# Cpq, Carboxypeptidase Q, Rattus norvegicus

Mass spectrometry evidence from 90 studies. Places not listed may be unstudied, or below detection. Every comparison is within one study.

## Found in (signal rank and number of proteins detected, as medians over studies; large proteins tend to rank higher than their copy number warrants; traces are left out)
kidney [rank 94 of 4000 (6 studies, 32 to 130)]
kidney tubules [rank 270 of 5900 (1 study)]
urine [rank 170 of 1900 (1 study)]
bone marrow mesenchymal stromal cells [rank 330 of 7300 (1 study)]
cerebrospinal fluid [rank 140 of 730 (2 studies, 120 to 170)]
blood plasma [rank 97 of 230 (3 studies, 90 to 160)]
glomerulus [rank 550 of 6200 (1 study)]
lung [rank 510 of 5100 (3 studies, 450 to 600)]
cultured neuronal cells [rank 580 of 6300 (1 study)]
tendon [rank 120 of 220 (1 study)]
intestinal fluid [rank 180 of 480 (1 study)]
liver [rank 450 of 3000 (14 studies, middle half 360 to 550)]
right atrium [rank 670 of 5700 (1 study)]
cardiomyocyte-neuron co-culture [rank 440 of 2500 (1 study)]
spleen [rank 490 of 2600 (1 study)]
periodontal ligament [rank 270 of 600 (1 study)]
left atrium [rank 850 of 5600 (1 study)]
submandibular gland [rank 810 of 4700 (1 study)]
cochlea [rank 570 of 2000 (1 study)]
ovary [rank 630 of 2400 (1 study)]
right ventricle [rank 960 of 5300 (1 study)]
left ventricle [rank 980 of 5400 (1 study)]
heart [rank 1000 of 4100 (10 studies, middle half 720 to 1100)]
primary hepatocytes [rank 740 of 2200 (1 study)]
skeletal muscle [rank 820 of 2600 (2 studies, 720 to 910)]
trigeminal ganglion [rank 1100 of 4800 (1 study)]
colon [rank 710 of 1800 (1 study)]
PC12 cells [rank 1000 of 3700 (2 studies, 390 to 1700)]
bronchoalveolar lavage fluid [rank 580 of 1100 (1 study)]
prostate [rank 1200 of 3900 (1 study)]
testis [rank 1100 of 3000 (4 studies, 660 to 1400)]
heart left ventricle [rank 1300 of 3300 (4 studies, 660 to 1300)]
neurointermediate lobe of pituitary [rank 2000 of 7400 (2 studies, 1200 to 2700)]
heart ventricle [rank 1100 of 2100 (1 study)]
visual cortex [rank 1100 of 1900 (1 study)]
lateral septum [rank 1500 of 3800 (1 study)]
atrial cardiomyocytes [rank 1800 of 4400 (1 study)]
nucleus accumbens [rank 2100 of 5900 (2 studies, 1900 to 2300)]
medial amygdala [rank 1800 of 4500 (1 study)]
heart primordium [rank 2400 of 7200 (1 study)]
thymus [rank 1700 of 3800 (1 study)]
hippocampus [rank 2100 of 5200 (6 studies, 2000 to 4000)]
frontal cortex [rank 2400 of 5800 (2 studies, 2300 to 2500)]
spinal cord [rank 2400 of 5500 (4 studies, 1300 to 2800)]
cardiac fibroblasts [rank 1800 of 2800 (1 study)]
cerebellum molecular layer [rank 2400 of 5100 (1 study)]
cerebellar white matter [rank 2400 of 4900 (1 study)]
brain [rank 1900 of 3300 (7 studies, 1300 to 2600)]
neocortex [rank 2000 of 3300 (1 study)]
cardiomyocytes [rank 2300 of 4200 (2 studies, 1900 to 2700)]
medial prefrontal cortex [rank 2900 of 4500 (1 study)]
primitive heart tube [rank 4900 of 7100 (1 study)]

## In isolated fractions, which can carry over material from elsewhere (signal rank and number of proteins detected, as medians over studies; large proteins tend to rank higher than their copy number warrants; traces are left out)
outer renal cortex, depleted of abundant proteins [rank 30 of 1500 (1 study)]
juxtamedullary renal cortex, depleted of abundant proteins [rank 31 of 1500 (1 study)]
urine, extracellular vesicles [rank 97 of 410 (1 study)]
PC12 cells, culture medium [rank 410 of 1900 (1 study)]
cultured neuronal cells, culture medium [rank 510 of 2900 (1 study)]
liver, microsomes [rank 1300 of 5400 (1 study)]

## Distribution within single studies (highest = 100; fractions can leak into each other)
kidney 100, liver 37, spleen 16, lung 14, down to brain 4
kidney 100, lung 13, skeletal muscle 8, testis 5
kidney 100, liver 28, testis 9, brain 7

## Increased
heart tissue of rats | 15 days vs day of myocardial infarction, untreated | 1.6× (n=3)
membrane-enriched fraction of rat L6 myoblast cell line differentiated into myotubes | 3 days of differentiation vs undifferentiated myoblasts | 2.4× (n=3)
membrane-enriched fraction of rat L6 myoblast cell line differentiated into myotubes | 7-day myotubes vs undifferentiated myoblasts | 3.3× (n=3)
liver of adult male Sprague-Dawley rats fed a standard diet | high-dose disulfiram vs control diet | 1.7× (n=8)
liver microsomal fraction of adult male Wistar rats | morphine (10 mg/kg daily, 10 days) vs saline control | 1.8× (n=3)
neonatal rat ventricular myocytes in culture | Tbx18 transduction vs GFP transduction | 1.5× (n=5)
primary cells from DMBA-induced mammary tumours of female Wistar rats, expanded in culture | 3D spheroid culture vs 2D monolayer culture | 1.6× (n=5)
rat RCS chondrosarcoma cells | Torin1 vs untreated, Fam134a knockout | 1.8× (n=4)
spinal cord of adult Sprague-Dawley rats | cryoapplication spinal cord injury site vs intact (15 h) | 1.7× (n=2)

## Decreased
angiotumoroids of primary rat breast tumor cells co-cultured with adipose-derived microvascular fragments in low-attachment culture vs spheroids of rat adipose-derived microvascular fragments grown in low-attachment culture | angiotumoroid (tumor cells plus microvascular fragments) vs microvascular fragment spheroid | 1.7× (n=4)
colonic epithelial cells isolated from male Wistar Munich rats | bile acid diet (1% w/w, 10 days) vs control diet | 1.5× (n=5)
hippocampus of 8.5-month-old male rats | NHE6 knockout vs wild type | 1.3× (n=7)

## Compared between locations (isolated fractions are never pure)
Rattus norvegicus | brain vs liver | 3.9× lower (n=3)
femoral bone tissue of rats | defect callus with scaffold vs contralateral bone, diabetic rats, 21 days | 1.3× higher (n=4)
Rattus norvegicus | kidney vs lung | 7.7× higher (n=8, technical repeats)
Rattus norvegicus | kidney vs liver | 3.6× higher (n=3)
Rattus norvegicus | tubules vs glomeruli, after ex vivo perifusion | 2.7× higher (n=3)
Rattus norvegicus | liver vs brain | 8.3× higher (n=8, technical repeats)
Rattus norvegicus | lung vs kidney | 8.3× lower (n=4)
Rattus norvegicus | skeletal muscle vs liver, both fresh frozen | 8.2× lower (n=4)
Rattus norvegicus | leg muscle vs kidney | 12× lower (n=4)
Rattus norvegicus | testis vs liver, both fresh frozen | 2.6× lower (n=4)
Rattus norvegicus | testis vs kidney | 21× lower (n=4)
Rattus norvegicus | testis vs liver | 3.2× lower (n=3)